== ZMO0400 (Uncharacterized protein) in Zymomonas mobilis ==

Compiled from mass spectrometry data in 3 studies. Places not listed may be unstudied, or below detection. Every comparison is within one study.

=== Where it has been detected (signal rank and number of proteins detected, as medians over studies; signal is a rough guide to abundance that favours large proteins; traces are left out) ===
  cultured cells [#940 of 1700 (1 study)]

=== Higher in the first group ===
  cellobiose-adapted growth vs glucose growth, in cell pellets of Zymomonas mobilis ZM4 expressing Caulobacter crescentus glycosyl hydrolase GH3: 1.7× (n=3)
  sucrose-adapted growth vs glucose growth, in cell pellets of Zymomonas mobilis ZM4 expressing Caulobacter crescentus glycosyl hydrolase GH3: 3.3× (n=3)
  sucrose-adapted growth vs glucose growth, in extracellular fraction (culture supernatant) of Zymomonas mobilis ZM4 expressing Caulobacter crescentus glycosyl hydrolase GH3: 14× (n=3)
  50% hydrolysate vs minimal medium, in Zymomonas mobilis ZM4 cultures grown anaerobically: 1.9× (n=3)

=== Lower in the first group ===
  cellobiose-adapted growth vs glucose growth, in extracellular fraction (culture supernatant) of Zymomonas mobilis ZM4 expressing Caulobacter crescentus glycosyl hydrolase GH3: 3.2× (n=3)
  6 h vs first sample during ammonium-limited shift to N2 fixation, in anaerobic minimal-medium cultures of Zymomonas mobilis ZM4 grown on glucose: 1.9× (n=3)